**Liver metabolites in Aldh7a1 knockout versus wild-type mice**

Livers from adult Aldh7a1 knockout and wild-type mice of both sexes on a standard diet were compared by HILIC LC-MS. ALDH7A1 (antiquitin) converts α-aminoadipic semialdehyde, in equilibrium with piperideine-6-carboxylate, to α-aminoadipate. Liver is a major site of lysine breakdown through the saccharopine pathway.

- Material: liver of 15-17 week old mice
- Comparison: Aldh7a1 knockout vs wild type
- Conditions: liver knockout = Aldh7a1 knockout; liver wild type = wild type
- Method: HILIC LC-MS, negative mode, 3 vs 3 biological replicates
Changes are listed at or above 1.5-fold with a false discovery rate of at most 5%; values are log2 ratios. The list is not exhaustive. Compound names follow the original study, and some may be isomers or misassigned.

Of 195 compounds tested, 3 were higher and none lower in “liver knockout” than in “liver wild type”.

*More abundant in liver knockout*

| name | log2 fold change |
| --- | --- |
| Piperideine-6-carboxylic acid or Piperideine-2-carboxylic acid | +7.0 |
| Saccharopine | +3.2 |
| Pipecolic acid | +2.8 |

Piperideine carboxylate rises over 100-fold, and saccharopine and pipecolate also increase. All three lie upstream of the blocked ALDH7A1 step.